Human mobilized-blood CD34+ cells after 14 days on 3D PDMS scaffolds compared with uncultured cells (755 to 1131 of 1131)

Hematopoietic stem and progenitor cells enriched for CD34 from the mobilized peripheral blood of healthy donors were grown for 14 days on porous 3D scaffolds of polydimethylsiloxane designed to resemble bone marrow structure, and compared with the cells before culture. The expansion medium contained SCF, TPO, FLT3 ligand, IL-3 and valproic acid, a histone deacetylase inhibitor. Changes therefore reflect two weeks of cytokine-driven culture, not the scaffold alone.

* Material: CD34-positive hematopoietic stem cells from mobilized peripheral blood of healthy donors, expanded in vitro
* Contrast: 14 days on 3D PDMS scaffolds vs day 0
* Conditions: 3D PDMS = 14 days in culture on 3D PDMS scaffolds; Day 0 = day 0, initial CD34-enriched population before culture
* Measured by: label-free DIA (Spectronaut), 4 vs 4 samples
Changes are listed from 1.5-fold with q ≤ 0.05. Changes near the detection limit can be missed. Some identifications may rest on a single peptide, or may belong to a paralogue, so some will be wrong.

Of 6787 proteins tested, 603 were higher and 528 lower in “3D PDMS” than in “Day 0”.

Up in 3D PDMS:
Guanine nucleotide-binding protein subunit beta-4 (GNB4): 1.8×, 4/4 agree; Protein Niban 1 (NIBAN1): 1.8×, 4/4 agree; Triosephosphate isomerase (TPI1): 1.8×, 4/4 agree; Ras-related protein Rab-7L1 (RAB29): 1.8×, 4/4 agree; Thioredoxin domain-containing protein 12 (TXNDC12): 1.8×, 4/4 agree; Acyl-coenzyme A thioesterase 11 (ACOT11): 1.8×, 4/4 agree; Protein disulfide-isomerase TMX3 (TMX3): 1.8×, 4/4 agree; Allograft inflammatory factor 1 (AIF1): 1.8×, 4/4 agree; Deoxynucleoside triphosphate triphosphohydrolase SAMHD1 (SAMHD1): 1.8×, 4/4 agree; Very-long-chain 3-oxoacyl-CoA reductase (HSD17B12): 1.8×, 4/4 agree; 6-phosphofructo-2-kinase/fructose-2,6-bisphosphatase 2 (PFKFB2): 1.8×, 4/4 agree; Syntenin-1 (SDCBP): 1.8×, 4/4 agree; 1,4-alpha-glucan-branching enzyme (GBE1): 1.8×, 4/4 agree; Ferric-chelate reductase 1 (FRRS1): 1.8×, 4/4 agree; HEAT repeat-containing protein 6 (HEATR6): 1.8×, 4/4 agree.
Serine/threonine-protein phosphatase 6 regulatory ankyrin repeat subunit B (ANKRD44): 1.8×, 4/4 agree; Phosphatidylinositol-3,5-bisphosphate 3-phosphatase MTMR3 (MTMR3): 1.8×, 4/4 agree; Cdc42-interacting protein 4 (TRIP10): 1.8×, 4/4 agree; GTP cyclohydrolase 1 feedback regulatory protein (GCHFR): 1.8×, 4/4 agree; Basigin (BSG): 1.8×, 4/4 agree; Vacuolar protein sorting-associated protein 8 homolog (VPS8): 1.8×, 4/4 agree; Tudor and KH domain-containing protein (TDRKH): 1.8×, 4/4 agree; Ras-related protein Rab-37 (RAB37): 1.8×, 4/4 agree; Syntaxin-6 (STX6): 1.8×, 4/4 agree; Latexin (LXN): 1.8×, 4/4 agree; Heat shock 70 kDa protein 4L (HSPA4L): 1.8×, 4/4 agree; Mitogen-activated protein kinase 7 (MAPK7): 1.8×, 4/4 agree; Porphobilinogen deaminase (HMBS): 1.8×, 4/4 agree; DNA-directed RNA polymerases I and III subunit RPAC2 (POLR1D): 1.8×, 4/4 agree; Ras-related protein Rab-4A (RAB4A): 1.8×, 4/4 agree.
Glycylpeptide N-tetradecanoyltransferase 2 (NMT2): 1.8×, 4/4 agree; Neutral cholesterol ester hydrolase 1 (NCEH1): 1.7×, 4/4 agree; Protein kish-A (TMEM167A): 1.7×, 4/4 agree; Beta-arrestin-2 (ARRB2): 1.7×, 4/4 agree; ADP-ribosylation factor-like protein 1 (ARL1): 1.7×, 4/4 agree; Pyrroline-5-carboxylate reductase 1, mitochondrial (PYCR1): 1.7×, 4/4 agree; Vacuolar protein sorting-associated protein 4A (VPS4A): 1.7×, 4/4 agree; Ras-related protein Rab-43 (RAB43): 1.7×, 4/4 agree; Geranylgeranyl transferase type-2 subunit alpha (RABGGTA): 1.7×, 4/4 agree; 5'-AMP-activated protein kinase catalytic subunit alpha-1 (PRKAA1): 1.7×, 4/4 agree; Pyruvate kinase PKM (PKM): 1.7×, 4/4 agree; Endoplasmic reticulum resident protein 29 (ERP29): 1.7×, 4/4 agree; Golgi apparatus protein 1 (GLG1): 1.7×, 4/4 agree; TSC22 domain family protein 2 (TSC22D2): 1.7×, 4/4 agree; Proteolipid protein 2 (PLP2): 1.7×, 4/4 agree.
Protein NDRG2 (NDRG2): 1.7×, 4/4 agree; Ras-related protein Rab-33A (RAB33A): 1.7×, 4/4 agree; Retinol dehydrogenase 11 (RDH11): 1.7×, 4/4 agree; Serine dehydratase-like (SDSL): 1.7×, 4/4 agree; Palmitoyl-protein thioesterase 1 (PPT1): 1.7×, 4/4 agree; Cytochrome b5 reductase 4 (CYB5R4): 1.7×, 4/4 agree; Serine--tRNA ligase, cytoplasmic (SARS1): 1.7×, 4/4 agree; E3 ubiquitin-protein ligase CBL-B (CBLB): 1.7×, 4/4 agree; V-type proton ATPase catalytic subunit A (ATP6V1A): 1.7×, 4/4 agree; Protein OS-9 (OS9): 1.7×, 4/4 agree; NADH dehydrogenase [ubiquinone] 1 alpha subcomplex assembly factor 3 (NDUFAF3): 1.7×, 4/4 agree; Ras-related protein Rab-18 (RAB18): 1.7×, 4/4 agree; Macrophage migration inhibitory factor (MIF): 1.7×, 4/4 agree; Holocytochrome c-type synthase (HCCS): 1.7×, 4/4 agree; (Lyso)-N-acylphosphatidylethanolamine lipase (ABHD4): 1.7×, 4/4 agree.
2-oxoadipate dehydrogenase complex component E1 (DHTKD1): 1.7×, 4/4 agree; Testis-expressed protein 264 (TEX264): 1.7×, 4/4 agree; Inositol 1,4,5-trisphosphate-gated calcium channel ITPR1 (ITPR1): 1.7×, 4/4 agree; Tryptophan--tRNA ligase, cytoplasmic (WARS1): 1.7×, 4/4 agree; Profilin-3 (PFN3): 1.7×, 4/4 agree; 3-mercaptopyruvate sulfurtransferase (MPST): 1.7×, 4/4 agree; Annexin A6 (ANXA6): 1.7×, 4/4 agree; Galactose mutarotase (GALM): 1.7×, 4/4 agree; UBAP1-MVB12-associated (UMA)-domain containing protein 1 (UMAD1): 1.7×, 4/4 agree; V-type proton ATPase subunit B, brain isoform (ATP6V1B2): 1.7×, 4/4 agree; Glycerol-3-phosphate dehydrogenase 1-like protein (GPD1L): 1.7×, 4/4 agree; Exostosin-like 2 (EXTL2): 1.7×, 4/4 agree; Guanine nucleotide exchange factor VAV2 (VAV2): 1.7×, 4/4 agree; Endoplasmic reticulum junction formation protein lunapark (LNPK): 1.7×, 4/4 agree; GTPase KRas (KRAS): 1.7×, 4/4 agree.
Trafficking protein particle complex subunit 6B (TRAPPC6B): 1.7×, 4/4 agree; Protein sel-1 homolog 1 (SEL1L): 1.7×, 4/4 agree; Syntaxin-binding protein 5 (STXBP5): 1.7×, 4/4 agree; Protein HTATIP2 (HTATIP2): 1.7×, 4/4 agree; E3 ubiquitin-protein ligase TRIM32 (TRIM32): 1.7×, 4/4 agree; Protein kinase C theta type (PRKCQ): 1.7×, 4/4 agree; UPF0235 protein C15orf40 (C15orf40): 1.7×, 4/4 agree; Protein-tyrosine kinase 2-beta (PTK2B): 1.7×, 4/4 agree; Peroxisomal acyl-coenzyme A oxidase 1 (ACOX1): 1.7×, 4/4 agree; Tubulin beta-4A chain (TUBB4A): 1.7×, 4/4 agree; Peroxisomal membrane protein 11B (PEX11B): 1.7×, 4/4 agree; Inhibitor of nuclear factor kappa-B kinase-interacting protein (IKBIP): 1.7×, 4/4 agree; Inositol monophosphatase 1 (IMPA1): 1.7×, 4/4 agree; Serine beta-lactamase-like protein LACTB, mitochondrial (LACTB): 1.7×, 4/4 agree; Microtubule-associated protein 1B (MAP1B): 1.7×, 4/4 agree.
Solute carrier family 2, facilitated glucose transporter member 6 (SLC2A6): 1.7×, 4/4 agree; Zinc finger CCCH-type antiviral protein 1-like (ZC3HAV1L): 1.7×, 4/4 agree; GTPase-activating protein and VPS9 domain-containing protein 1 (GAPVD1): 1.7×, 4/4 agree; Protein YIF1A (YIF1A): 1.7×, 4/4 agree; Linker for activation of T-cells family member 2 (LAT2): 1.7×, 4/4 agree; Flotillin-2 (FLOT2): 1.7×, 4/4 agree; Guanine nucleotide-binding protein G(i) subunit alpha-1 (GNAI1): 1.7×, 4/4 agree; Endoplasmic reticulum resident protein 44 (ERP44): 1.7×, 4/4 agree; RalBP1-associated Eps domain-containing protein 2 (REPS2): 1.7×, 4/4 agree; Alpha-synuclein (SNCA): 1.7×, 4/4 agree; Cholinephosphotransferase 1 (CHPT1): 1.7×, 4/4 agree; Transmembrane protein 245 (TMEM245): 1.7×, 4/4 agree; Ras-related protein Rap-2a (RAP2A): 1.7×, 4/4 agree; Methylthioribose-1-phosphate isomerase (MRI1): 1.7×, 4/4 agree; UDP-glucose:glycoprotein glucosyltransferase 1 (UGGT1): 1.7×, 4/4 agree.
Transient receptor potential cation channel subfamily V member 2 (TRPV2): 1.6×, 4/4 agree; Kinesin-like protein KIF3A (KIF3A): 1.6×, 4/4 agree; Geranylgeranyl transferase type-2 subunit beta (RABGGTB): 1.6×, 4/4 agree; Receptor-type tyrosine-protein phosphatase epsilon (PTPRE): 1.6×, 4/4 agree; Protein kinase C beta type (PRKCB): 1.6×, 4/4 agree; Alpha-mannosidase 2x (MAN2A2): 1.6×, 4/4 agree; Cytochrome b5 type B (CYB5B): 1.6×, 4/4 agree; Syntaxin-binding protein 2 (STXBP2): 1.6×, 4/4 agree; Immediate early response 3-interacting protein 1 (IER3IP1): 1.6×, 4/4 agree; HLA class II histocompatibility antigen, DR alpha chain (HLA-DRA): 1.6×, 4/4 agree; 5'-AMP-activated protein kinase subunit gamma-1 (PRKAG1): 1.6×, 4/4 agree; CYFIP-related Rac1 interactor A (CYRIA): 1.6×, 4/4 agree; Mitochondrial dicarboxylate carrier (SLC25A10): 1.6×, 4/4 agree; BLOC-1-related complex subunit 7 (BORCS7): 1.6×, 4/4 agree; Kinase D-interacting substrate of 220 kDa (KIDINS220): 1.6×, 4/4 agree.
Delta(14)-sterol reductase TM7SF2 (TM7SF2): 1.6×, 4/4 agree; Arf-GAP with Rho-GAP domain, ANK repeat and PH domain-containing protein 1 (ARAP1): 1.6×, 4/4 agree; Extended synaptotagmin-1 (ESYT1): 1.6×, 4/4 agree; Tetraspanin-14 (TSPAN14): 1.6×, 4/4 agree; Chronophin (PDXP): 1.6×, 4/4 agree; Peroxiredoxin-4 (PRDX4): 1.6×, 4/4 agree; TBC1 domain family member 2B (TBC1D2B): 1.6×, 4/4 agree; V-type proton ATPase subunit C 1 (ATP6V1C1): 1.6×, 4/4 agree; Cytosolic carboxypeptidase 1 (AGTPBP1): 1.6×, 4/4 agree; Phosphoserine aminotransferase (PSAT1): 1.6×, 4/4 agree; Rho GTPase-activating protein 25 (ARHGAP25): 1.6×, 4/4 agree; Alpha-N-acetylgalactosaminidase (NAGA): 1.6×, 4/4 agree; Rho GTPase-activating protein 15 (ARHGAP15): 1.6×, 4/4 agree; Estradiol 17-beta-dehydrogenase 11 (HSD17B11): 1.6×, 4/4 agree; Gamma-glutamyl hydrolase (GGH): 1.6×, 4/4 agree.
Cytoplasmic aconitate hydratase (ACO1): 1.6×, 4/4 agree; Flotillin-1 (FLOT1): 1.6×, 4/4 agree; Ras-related protein Rab-6A (RAB6A): 1.6×, 4/4 agree; Pre-B-cell leukemia transcription factor-interacting protein 1 (PBXIP1): 1.6×, 4/4 agree; Actin-related protein 2/3 complex subunit 1A (ARPC1A): 1.6×, 4/4 agree; Torsin-1A-interacting protein 2 (TOR1AIP2): 1.6×, 4/4 agree; Osteoclast-stimulating factor 1 (OSTF1): 1.6×, 4/4 agree; Protein transport protein Sec24D (SEC24D): 1.6×, 4/4 agree; Serine/threonine-protein phosphatase 2A 65 kDa regulatory subunit A alpha isoform (PPP2R1A): 1.6×, 4/4 agree; Switch-associated protein 70 (SWAP70): 1.6×, 4/4 agree; Unconventional myosin-Ig (MYO1G): 1.6×, 4/4 agree; Phospholipid scramblase 1 (PLSCR1): 1.6×, 4/4 agree; Nicastrin (NCSTN): 1.6×, 4/4 agree; NADPH:adrenodoxin oxidoreductase, mitochondrial (FDXR): 1.6×, 4/4 agree; Protein transport protein Sec23A (SEC23A): 1.6×, 4/4 agree.
N-acylneuraminate cytidylyltransferase (CMAS): 1.6×, 4/4 agree; Glutathione S-transferase omega-1 (GSTO1): 1.6×, 4/4 agree; Tetratricopeptide repeat protein 7B (TTC7B): 1.6×, 4/4 agree; Serine hydroxymethyltransferase, mitochondrial (SHMT2): 1.6×, 4/4 agree; F-actin-capping protein subunit alpha-1 (CAPZA1): 1.6×, 4/4 agree; Dolichol-phosphate mannosyltransferase subunit 3 (DPM3): 1.6×, 4/4 agree; Oxidoreductase NAD-binding domain-containing protein 1 (OXNAD1): 1.6×, 4/4 agree; Translocating chain-associated membrane protein 1 (TRAM1): 1.6×, 4/4 agree; WD repeat and FYVE domain-containing protein 1 (WDFY1): 1.6×, 4/4 agree; E3 ubiquitin-protein ligase CBL (CBL): 1.6×, 4/4 agree; Isocitrate dehydrogenase [NADP] cytoplasmic (IDH1): 1.6×, 4/4 agree; DDB1- and CUL4-associated factor 8 (DCAF8): 1.6×, 4/4 agree; Purine nucleoside phosphorylase (PNP): 1.6×, 4/4 agree; RNA-binding protein FUS (FUS): 1.6×, 4/4 agree; Reticulon-3 (RTN3): 1.6×, 4/4 agree.
Ribonuclease inhibitor (RNH1): 1.6×, 4/4 agree; Stonin-2 (STON2): 1.6×, 4/4 agree; Protein-L-isoaspartate O-methyltransferase domain-containing protein 1 (PCMTD1): 1.6×, 4/4 agree; Small VCP/p97-interacting protein (SVIP): 1.6×, 4/4 agree; Ras GTPase-activating-like protein IQGAP1 (IQGAP1): 1.6×, 4/4 agree; Serine/threonine-protein kinase Nek7 (NEK7): 1.6×, 4/4 agree; Vesicle-associated membrane protein 3 (VAMP3): 1.6×, 4/4 agree; HBS1-like protein (HBS1L): 1.6×, 4/4 agree; Aldehyde dehydrogenase family 3 member A2 (ALDH3A2): 1.6×, 4/4 agree; PRA1 family protein 2 (PRAF2): 1.6×, 4/4 agree; Serpin H1 (SERPINH1): 1.6×, 4/4 agree; 6-phosphogluconate dehydrogenase, decarboxylating (PGD): 1.6×, 4/4 agree; Phosphatidylinositol 4,5-bisphosphate 3-kinase catalytic subunit gamma isoform (PIK3CG): 1.6×, 4/4 agree; Protein XRP2 (RP2): 1.6×, 4/4 agree; WD repeat-containing protein 26 (WDR26): 1.6×, 4/4 agree.
Ras-related protein Rap-2c (RAP2C): 1.6×, 4/4 agree; Protein EFR3 homolog A (EFR3A): 1.6×, 4/4 agree; Fructose-bisphosphate aldolase A (ALDOA): 1.6×, 4/4 agree; ATP-dependent RNA helicase DDX3Y (DDX3Y): 1.6×, 4/4 agree; Microtubule-associated protein 1A (MAP1A): 1.6×, 4/4 agree; UTP--glucose-1-phosphate uridylyltransferase (UGP2): 1.6×, 4/4 agree; E3 ubiquitin-protein ligase LRSAM1 (LRSAM1): 1.6×, 4/4 agree; ATP-citrate synthase (ACLY): 1.6×, 4/4 agree; GEM-interacting protein (GMIP): 1.6×, 4/4 agree; Tissue alpha-L-fucosidase (FUCA1): 1.6×, 4/4 agree; Proteasome subunit beta type-6 (PSMB6): 1.6×, 4/4 agree; Nicotinamide/nicotinic acid mononucleotide adenylyltransferase 3 (NMNAT3): 1.6×, 4/4 agree; E3 ubiquitin-protein ligase RNF123 (RNF123): 1.6×, 4/4 agree; Conserved oligomeric Golgi complex subunit 3 (COG3): 1.6×, 4/4 agree; Ribosomal protein S6 kinase alpha-1 (RPS6KA1): 1.6×, 4/4 agree.
Ubiquitin-like modifier-activating enzyme 5 (UBA5): 1.5×, 4/4 agree; Nicotinamide phosphoribosyltransferase (NAMPT): 1.5×, 4/4 agree; Pyrroline-5-carboxylate reductase 2 (PYCR2): 1.5×, 4/4 agree; Proline-rich protein 14 (PRR14): 1.5×, 4/4 agree; Ganglioside-induced differentiation-associated protein 1 (GDAP1): 1.5×, 4/4 agree; CD2-associated protein (CD2AP): 1.5×, 4/4 agree; Inositol hexakisphosphate and diphosphoinositol-pentakisphosphate kinase 2 (PPIP5K2): 1.5×, 4/4 agree; 26S proteasome non-ATPase regulatory subunit 13 (PSMD13): 1.5×, 4/4 agree; Ubiquinol-cytochrome c reductase complex assembly factor 6 (UQCC6): 1.5×, 3/3 agree; Fascin (FSCN1): 1.5×, 4/4 agree; Stromal membrane-associated protein 2 (SMAP2): 1.5×, 4/4 agree; UMP-CMP kinase (CMPK1): 1.5×, 4/4 agree; Iron-sulfur cluster assembly 1 homolog, mitochondrial (ISCA1): 1.5×, 4/4 agree; GH3 domain-containing protein (GHDC): 1.5×, 4/4 agree; Terminal uridylyltransferase 7 (TUT7): 1.5×, 4/4 agree.
tRNA 2'-phosphotransferase 1 (TRPT1): 1.5×, 4/4 agree; ATPase GET3 (GET3): 1.5×, 4/4 agree; Cytosolic iron-sulfur assembly component 2B (CIAO2B): 1.5×, 4/4 agree; Tyrosine-protein phosphatase non-receptor type 6 (PTPN6): 1.5×, 4/4 agree; NADPH--cytochrome P450 reductase (POR): 1.5×, 4/4 agree; 2,4-dienoyl-CoA reductase [(3E)-enoyl-CoA-producing], mitochondrial (DECR1): 1.5×, 4/4 agree; Phosphatidylinositol 3,4,5-trisphosphate 5-phosphatase 1 (INPP5D): 1.5×, 4/4 agree; Beta-mannosidase (MANBA): 1.5×, 4/4 agree; NADH dehydrogenase [ubiquinone] 1 alpha subcomplex subunit 11 (NDUFA11): 1.5×, 4/4 agree; Protein FAM114A2 (FAM114A2): 1.5×, 4/4 agree; RNA-binding protein RO60 (RO60): 1.5×, 4/4 agree; ADP-ribosylation factor-like protein 8B (ARL8B): 1.5×, 4/4 agree; Ragulator complex protein LAMTOR1 (LAMTOR1): 1.5×, 4/4 agree; D-aminoacyl-tRNA deacylase 1 (DTD1): 1.5×, 4/4 agree; E3 ubiquitin-protein ligase UBR1 (UBR1): 1.5×, 4/4 agree.
COMM domain-containing protein 5 (COMMD5): 1.5×, 4/4 agree.

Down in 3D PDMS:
SAFB-like transcription modulator (SLTM): 1.7×, 4/4 agree; Ras GTPase-activating protein-binding protein 1 (G3BP1): 1.7×, 4/4 agree; Pre-mRNA-splicing factor ATP-dependent RNA helicase PRP16 (DHX38): 1.7×, 4/4 agree; Zinc finger CCCH domain-containing protein 13 (ZC3H13): 1.7×, 4/4 agree; Homeobox-containing protein 1 (HMBOX1): 1.7×, 4/4 agree; Large ribosomal subunit protein eL38 (RPL38): 1.7×, 4/4 agree; Bromodomain-containing protein 8 (BRD8): 1.7×, 4/4 agree; Protein phosphatase 1F (PPM1F): 1.7×, 4/4 agree; Ribosome quality control complex subunit TCF25 (TCF25): 1.7×, 4/4 agree; Transcriptional repressor p66-beta (GATAD2B): 1.7×, 4/4 agree; Interleukin enhancer-binding factor 3 (ILF3): 1.7×, 4/4 agree; Interferon regulatory factor 2-binding protein 1 (IRF2BP1): 1.7×, 4/4 agree; SURP and G-patch domain-containing protein 1 (SUGP1): 1.7×, 4/4 agree.
Pescadillo homolog (PES1): 1.7×, 4/4 agree; Signal peptidase complex catalytic subunit SEC11C (SEC11C): 1.6×, 4/4 agree; Programmed cell death protein 2 (PDCD2): 1.6×, 4/4 agree; G2/mitotic-specific cyclin-B1 (CCNB1): 1.6×, 4/4 agree; Putative RNA-binding protein 15B (RBM15B): 1.6×, 4/4 agree; Tetratricopeptide repeat protein 4 (TTC4): 1.6×, 4/4 agree; PHD and RING finger domain-containing protein 1 (PHRF1): 1.6×, 4/4 agree; Nuclear RNA export factor 1 (NXF1): 1.6×, 4/4 agree; tRNA (guanosine(18)-2'-O)-methyltransferase TARBP1 (TARBP1): 1.6×, 4/4 agree; Proteasome subunit beta type-10 (PSMB10): 1.6×, 4/4 agree; 28S rRNA (uridine-N(3))-methyltransferase (SPOUT1): 1.6×, 4/4 agree; E3 ubiquitin-protein ligase RING1 (RING1): 1.6×, 4/4 agree; DNA-directed RNA polymerase I subunit RPA1 (POLR1A): 1.6×, 4/4 agree.
CUE domain-containing protein 2 (CUEDC2): 1.6×, 4/4 agree; Negative elongation factor E (NELFE): 1.6×, 4/4 agree; Zinc phosphodiesterase ELAC protein 2 (ELAC2): 1.6×, 4/4 agree; Scaffold attachment factor B1 (SAFB): 1.6×, 4/4 agree; rRNA 2'-O-methyltransferase fibrillarin (FBL): 1.6×, 4/4 agree; Pseudouridylate synthase 7 homolog (PUS7): 1.6×, 4/4 agree; Helicase MOV-10 (MOV10): 1.6×, 4/4 agree; E3 ubiquitin-protein ligase ZFP91 (ZFP91): 1.6×, 4/4 agree; Exosome complex component 10 (EXOSC10): 1.6×, 4/4 agree; Heterogeneous nuclear ribonucleoprotein A3 (HNRNPA3): 1.6×, 4/4 agree; ATP-dependent RNA helicase DDX54 (DDX54): 1.6×, 4/4 agree; Histone acetyltransferase KAT7 (KAT7): 1.6×, 4/4 agree; Dimethyladenosine transferase 2, mitochondrial (TFB2M): 1.6×, 4/4 agree.
Complement component 1 Q subcomponent-binding protein, mitochondrial (C1QBP): 1.6×, 4/4 agree; Nascent polypeptide-associated complex subunit alpha, muscle-specific form (NACA): 1.6×, 4/4 agree; Histone H2A type 2-B (H2AC21): 1.6×, 4/4 agree; RNA cytidine acetyltransferase (NAT10): 1.6×, 4/4 agree; Ribosome biogenesis protein BRX1 homolog (BRIX1): 1.6×, 4/4 agree; YTH domain-containing protein 1 (YTHDC1): 1.6×, 4/4 agree; DNA mismatch repair protein Mlh1 (MLH1): 1.6×, 4/4 agree; NHP2-like protein 1 (SNU13): 1.6×, 4/4 agree; N-alpha-acetyltransferase 50 (NAA50): 1.6×, 4/4 agree; Developmental pluripotency-associated protein 4 (DPPA4): 1.6×, 4/4 agree; DNA (cytosine-5)-methyltransferase 3A (DNMT3A): 1.6×, 4/4 agree; RNA-binding motif protein, X chromosome (RBMX): 1.6×, 4/4 agree; Putative RNA-binding protein Luc7-like 1 (LUC7L): 1.6×, 4/4 agree.
DNA-directed RNA polymerase II subunit RPB9 (POLR2I): 1.6×, 4/4 agree; Mapk-regulated corepressor-interacting protein 1 (MCRIP1): 1.6×, 4/4 agree; General transcription factor II-I (GTF2I): 1.6×, 4/4 agree; Crooked neck-like protein 1 (CRNKL1): 1.6×, 4/4 agree; Synaptojanin-2-binding protein (SYNJ2BP): 1.6×, 4/4 agree; Methionine-R-sulfoxide reductase B2, mitochondrial (MSRB2): 1.6×, 4/4 agree; Ashwin (C2orf49): 1.6×, 4/4 agree; Ubiquitin-associated protein 2 (UBAP2): 1.6×, 4/4 agree; Ubiquinone biosynthesis O-methyltransferase, mitochondrial (COQ3): 1.6×, 4/4 agree; Ankyrin repeat and LEM domain-containing protein 2 (ANKLE2): 1.6×, 4/4 agree; Proline-rich protein 3 (PRR3): 1.6×, 4/4 agree; Multiple myeloma tumor-associated protein 2 (MMTAG2): 1.6×, 4/4 agree; EPM2A-interacting protein 1 (EPM2AIP1): 1.6×, 4/4 agree.
Paralemmin-1 (PALM): 1.6×, 4/4 agree; U3 small nucleolar ribonucleoprotein protein MPP10 (MPHOSPH10): 1.6×, 4/4 agree; tRNA (adenine(58)-N(1))-methyltransferase non-catalytic subunit TRM6 (TRMT6): 1.6×, 4/4 agree; Nucleolar transcription factor 1 (UBTF): 1.6×, 4/4 agree; Heterogeneous nuclear ribonucleoprotein U-like protein 2 (HNRNPUL2): 1.6×, 4/4 agree; tRNA-splicing endonuclease subunit Sen54 (TSEN54): 1.6×, 4/4 agree; Actin-related protein 8 (ACTR8): 1.6×, 4/4 agree; DNA fragmentation factor subunit beta (DFFB): 1.6×, 4/4 agree; Cell division cycle 5-like protein (CDC5L): 1.6×, 4/4 agree; ATP-dependent RNA helicase DDX51 (DDX51): 1.6×, 4/4 agree; EH domain-containing protein 2 (EHD2): 1.6×, 4/4 agree; Histone acetyltransferase KAT8 (KAT8): 1.6×, 4/4 agree; RNA N(6)-adenosine-methyltransferase METTL16 (METTL16): 1.6×, 4/4 agree.
Protein LSM14 homolog B (LSM14B): 1.6×, 4/4 agree; Probable ATP-dependent RNA helicase DHX37 (DHX37): 1.6×, 4/4 agree; Eukaryotic translation initiation factor 4B (EIF4B): 1.6×, 4/4 agree; ATP synthase peripheral stalk subunit F6, mitochondrial (ATP5PF): 1.6×, 4/4 agree; Chromobox protein homolog 5 (CBX5): 1.6×, 4/4 agree; NmrA-like family domain-containing protein 1 (NMRAL1): 1.6×, 4/4 agree; Enhancer of mRNA-decapping protein 3 (EDC3): 1.6×, 4/4 agree; DNA-directed RNA polymerase I subunit RPA34 (POLR1G): 1.6×, 4/4 agree; GA-binding protein alpha chain (GABPA): 1.6×, 4/4 agree; Phenylalanine--tRNA ligase, mitochondrial (FARS2): 1.6×, 4/4 agree; RNA-binding protein 10 (RBM10): 1.6×, 4/4 agree; Poly(A) polymerase gamma (PAPOLG): 1.6×, 4/4 agree; Ribosomal oxygenase 2 (RIOX2): 1.6×, 4/4 agree.
Cleavage stimulation factor subunit 2 tau variant (CSTF2T): 1.6×, 4/4 agree; Cytochrome c oxidase subunit 7A2-like, mitochondrial (COX7A2L): 1.6×, 4/4 agree; Something about silencing protein 10 (UTP3): 1.6×, 4/4 agree; Cip1-interacting zinc finger protein (CIZ1): 1.6×, 4/4 agree; Uncharacterized protein C1orf122 (C1orf122): 1.6×, 4/4 agree; MHC class II regulatory factor RFX1 (RFX1): 1.6×, 4/4 agree; Histone-binding protein RBBP4 (RBBP4): 1.6×, 4/4 agree; WW domain-containing adapter protein with coiled-coil (WAC): 1.6×, 4/4 agree; Histone-lysine N-methyltransferase EHMT2 (EHMT2): 1.6×, 4/4 agree; E3 ubiquitin-protein ligase RNF220 (RNF220): 1.6×, 4/4 agree; Large ribosomal subunit protein uL16 (RPL10): 1.6×, 4/4 agree; Zinc finger MYM-type protein 3 (ZMYM3): 1.5×, 4/4 agree; Ribosome biogenesis protein BMS1 homolog (BMS1): 1.5×, 4/4 agree.
pre-rRNA 2'-O-ribose RNA methyltransferase FTSJ3 (FTSJ3): 1.5×, 4/4 agree; Clustered mitochondria protein homolog (CLUH): 1.5×, 4/4 agree; U3 small nucleolar RNA-associated protein 4 homolog (UTP4): 1.5×, 4/4 agree; Microfibrillar-associated protein 1 (MFAP1): 1.5×, 4/4 agree; DNA fragmentation factor subunit alpha (DFFA): 1.5×, 4/4 agree; Probable ATP-dependent RNA helicase DDX52 (DDX52): 1.5×, 4/4 agree; Nucleolar protein 6 (NOL6): 1.5×, 4/4 agree; Nuclear transcription factor Y subunit alpha (NFYA): 1.5×, 4/4 agree; ATP-dependent RNA helicase DHX8 (DHX8): 1.5×, 4/4 agree; Translation machinery-associated protein 16 (TMA16): 1.5×, 4/4 agree; Protein unc-119 homolog B (UNC119B): 1.5×, 4/4 agree; Casein kinase I isoform delta (CSNK1D): 1.5×, 4/4 agree; Cap-specific mRNA (nucleoside-2'-O-)-methyltransferase 1 (CMTR1): 1.5×, 4/4 agree.
U3 small nucleolar RNA-associated protein 18 homolog (UTP18): 1.5×, 4/4 agree; Large ribosomal subunit protein uL14m (MRPL14): 1.5×, 4/4 agree; SURP and G-patch domain-containing protein 2 (SUGP2): 1.5×, 4/4 agree; SRSF protein kinase 1 (SRPK1): 1.5×, 4/4 agree; Large ribosomal subunit protein bL17m (MRPL17): 1.5×, 4/4 agree; Ribonuclease H2 subunit C (RNASEH2C): 1.5×, 4/4 agree; Adenosine 5'-monophosphoramidase HINT1 (HINT1): 1.5×, 4/4 agree; Protein FAM136A (FAM136A): 1.5×, 4/4 agree; PHD finger-like domain-containing protein 5A (PHF5A): 1.5×, 4/4 agree; DNA primase small subunit (PRIM1): 1.5×, 4/4 agree; Serine/threonine-protein kinase PRP4 homolog (PRP4K): 1.5×, 4/4 agree; Pre-mRNA cleavage complex 2 protein Pcf11 (PCF11): 1.5×, 4/4 agree; Glucosamine 6-phosphate N-acetyltransferase (GNPNAT1): 1.5×, 4/4 agree.
SWI/SNF-related matrix-associated actin-dependent regulator of chromatin subfamily A member 2 (SMARCA2): 1.5×, 4/4 agree; Sister chromatid cohesion protein DCC1 (DSCC1): 1.5×, 4/4 agree; Menin (MEN1): 1.5×, 4/4 agree; RNA binding motif protein, X-linked-like-1 (RBMXL1): 1.5×, 4/4 agree; SNW domain-containing protein 1 (SNW1): 1.5×, 4/4 agree; OTU domain-containing protein 4 (OTUD4): 1.5×, 4/4 agree; Phenylalanine--tRNA ligase alpha subunit (FARSA): 1.5×, 4/4 agree; Ribonucleoside-diphosphate reductase large subunit (RRM1): 1.5×, 4/4 agree; 2-(3-amino-3-carboxypropyl)histidine synthase subunit 1 (DPH1): 1.5×, 4/4 agree; Cohesin subunit SA-1 (STAG1): 1.5×, 4/4 agree; Coiled-coil domain-containing protein 124 (CCDC124): 1.5×, 4/4 agree; Zinc finger CCHC domain-containing protein 9 (ZCCHC9): 1.5×, 4/4 agree; Nuclear transcription factor Y subunit beta (NFYB): 1.5×, 4/4 agree.
Protein Wiz (WIZ): 1.5×, 4/4 agree; tRNA (guanine(26)-N(2))-dimethyltransferase (TRMT1): 1.5×, 4/4 agree; ATP-dependent RNA helicase DDX50 (DDX50): 1.5×, 4/4 agree; Replication factor C subunit 2 (RFC2): 1.5×, 4/4 agree; Alpha-taxilin (TXLNA): 1.5×, 4/4 agree; Protein AATF (AATF): 1.5×, 4/4 agree; SAP30-binding protein (SAP30BP): 1.5×, 4/4 agree; Protein LSM14 homolog A (LSM14A): 1.5×, 4/4 agree.